ZNF654 (Zinc finger protein 654), Homo sapiens

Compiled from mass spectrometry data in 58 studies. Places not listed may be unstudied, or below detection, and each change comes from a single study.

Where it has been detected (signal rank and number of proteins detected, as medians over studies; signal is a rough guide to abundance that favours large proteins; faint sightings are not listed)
* MCF10A cells: no. 2900 of 6800 (2 studies, 2500 to 3300)
* JJN-3 cells: no. 3300 of 8400 (1 study)
* NCI-H929 cells: no. 3400 of 8500 (1 study)
* RC-K8 cells: no. 3600 of 7800 (1 study)
* TEX cells: no. 3400 of 6800 (1 study)
* Jurkat cells: no. 3700 of 8100 (2 studies, 3200 to 4300)
* MM.1S cells: no. 3800 of 8300 (1 study)
* AML cells: no. 3200 of 5700 (1 study)
* TIG-3 cells: no. 3600 of 6700 (1 study)
* OCI-Ly1 cells: no. 4000 of 7900 (1 study)
* cancer cell lines: no. 4000 of 7300 (1 study)
* umbilical vein endothelial cells: no. 4100 of 6700 (1 study)
* MOLT-4 cells: no. 4100 of 6100 (1 study)
* U2OS cells: no. 4300 of 6700 (2 studies, 4000 to 4500)
* lymphoma cell lines: no. 5100 of 9100 (1 study)
* mesenchymal stem cells: no. 4500 of 6800 (1 study)
* MCF7 cells: no. 4400 of 6600 (1 study)
* HCT116 cells: no. 4600 of 6700 (1 study)
* MFM223 and MDA-MB-231 cells: no. 4700 of 6900 (1 study)
* T-ALL cells: no. 5000 of 7500 (1 study)
* HT-1080 cells: no. 5300 of 8500 (2 studies, 4900 to 5700)
* LS1034 cells: no. 5200 of 7900 (1 study)
* Ewing sarcoma cells: no. 5000 of 7300 (1 study)
* prostate cancer organoids: no. 5000 of 7100 (1 study)
* KBM-7 cells: no. 5100 of 7500 (1 study)
* LP-1 cells: no. 5400 of 8100 (1 study)
* HMC3 cells: no. 5400 of 8200 (1 study)
* OPM-2 cells: no. 5500 of 8100 (1 study)
* HEK293T cells: no. 5600 of 8100 (1 study)
* mammary xenograft tumor (Homo sapiens with Mus musculus): no. 5700 of 8100 (1 study)
* MIA PaCa-2 cells: no. 5900 of 8600 (1 study)
* iPSC-derived dopaminergic neurons: no. 6100 of 8800 (1 study)
* Huh7 cells: no. 6900 of 11000 (1 study)
* iPSC-derived cardiomyocytes: no. 7300 of 11000 (1 study)
* 1321N1 cells: no. 7300 of 11000 (1 study)

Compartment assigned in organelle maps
* nucleus: U2OS cells, NCI-H1568 cells, NCI-H1975 cells, NCI-H2009 cells, NCI-H727 cells, HEK293 cells
* nucleosol: HCC827 cells, MCF7 cells, NCI-H322 cells

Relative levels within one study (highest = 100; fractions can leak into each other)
* NALL-1 cells 100, RPMI-8402 cells 84, SUP-B15 cells 83, RCH-ACV cells 80, down to MN-60 cells 44
* NOMO-1 cells 100, MOLM-16 cells 49, K562 cells 47

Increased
* human 22Rv1 prostate cancer cells vs human RWPE-1 benign prostate epithelial cells | 22Rv1 prostate cancer cells vs benign RWPE-1 cells, both in MEM | 3.3× (n=3)
* human A375 melanoma cells | CR-1-31-B (10 nM, 36 h) vs DMSO | 1.9× (n=4)
* BRAF-inhibitor-resistant human A375R melanoma cells selected with PLX4032 | CR-1-31-B (10 nM, 36 h) vs DMSO | 1.9× (n=4)
* primary B cells isolated from human peripheral blood and cultured | EBV infection (4 days) vs uninfected | 1.3× (n=3)
* primary B cells isolated from human peripheral blood and cultured | EBV infection (7 days) vs uninfected | 1.4× (n=3)
* primary B cells isolated from human peripheral blood and cultured | EBV infection (14 days) vs uninfected | 1.3× (n=3)
* cultured human cells | covalent PIN1 inhibitor CL41 vs DMSO | 1.4× (n=2)
* cultured human cells | covalent PIN1 inhibitor CL71 vs DMSO | 1.5× (n=2)
* H9 human embryonic stem cells differentiating into induced neurons by NGN2 induction | day 2 vs day 0 of neuronal differentiation | 1.6× (n=2)
* H9 human embryonic stem cells differentiating into induced neurons by NGN2 induction | day 4 vs day 0 of neuronal differentiation | 2.3× (n=2)
* H9 human embryonic stem cells differentiating into induced neurons by NGN2 induction | day 6 vs day 0 of neuronal differentiation | 1.6× (n=2)
* H9 human embryonic stem cells differentiating into induced neurons by NGN2 induction | day 8 vs day 0 of neuronal differentiation | 1.4× (n=2); this study has 2 more such comparisons
* human KOLF2.1J iPSCs differentiated into neurons in culture | day 3 of neuronal differentiation vs undifferentiated iPSCs | 2.1× (n=5)
* human KOLF2.1J iPSCs differentiated into neurons in culture | day 14 of neuronal differentiation vs undifferentiated iPSCs | 7× (n=5)
* human Ff-I01 iPSCs differentiated into hepatocyte-like cells in 2D culture | day 7 of differentiation vs day 0 iPSCs | 2× (n=3)
* human Ff-I01 iPSCs differentiated into hepatocyte-like cells in 2D culture | day 9 of differentiation vs day 0 iPSCs | 1.8× (n=3)
* human JMSU1 bladder cancer cells | erdafitinib-resistant vs parental | 2× (n=3)
* human NCI-H1944 lung adenocarcinoma cells | IFN-γ (24 h) vs no IFN-γ, both with PTP4A1 siRNA | 1.3× (n=3)
* human PC3 prostate cancer cells vs human RWPE-1 benign prostate epithelial cells | PC3 prostate cancer cells vs benign RWPE-1 cells, both in MEM | 2.3× (n=3)
* in vitro differentiated human SGBS adipocytes | 10 µM TCBPA vs DMSO (8 days) | 1.6× (n=4)
* human SW1222 colorectal cancer cells | hypoxia vs normoxia, both at pH 7.4 | 2.3× (n=3)
* human SW1222 colorectal cancer cells | hypoxia vs normoxia, both at pH 6.4 | 2× (n=3)

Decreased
* human K029A melanoma cells | chronic BRAF-inhibitor resistant vs parental, both DMSO-treated | 1.4× (n=3)
* human LNCaP cells | compound T (48 h) vs DMSO | 1.5× (n=3)
* human PANC-1 pancreatic cancer cells | RMC-7977 (168 h) vs DMSO | 1.5× (n=3)
* human PaTu-8902 pancreatic cancer cells | 5 uM brequinar (7 days) vs DMSO | 1.8× (n=3)
* human PC3 cells | compound T (48 h) vs DMSO | 2.1× (n=3)
* human SH-SY5Y neuroblastoma cells | differentiated vs undifferentiated, wild type | 2.1× (n=3)
* chromatin fraction of human U2OS cells | H2O2 (60 min) vs untreated | 1.6× (n=4)

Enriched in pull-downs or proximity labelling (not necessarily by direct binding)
* probe-labelled protein enrichments from human HEK293T cells | N3pSof probe (100 µM) vs DMSO | quantified only in N3pSof 100 µM (n=4)
* ChIP pull-downs of crosslinked chromatin from human Jurkat cells | MYB ChIP vs IgG ChIP, both dTAG-treated | quantified only in dTAG MYB (n=4)

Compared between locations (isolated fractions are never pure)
* Homo sapiens CD4+ T cells | nucleus vs cytosol, resting cells | 3.6× higher (n=3)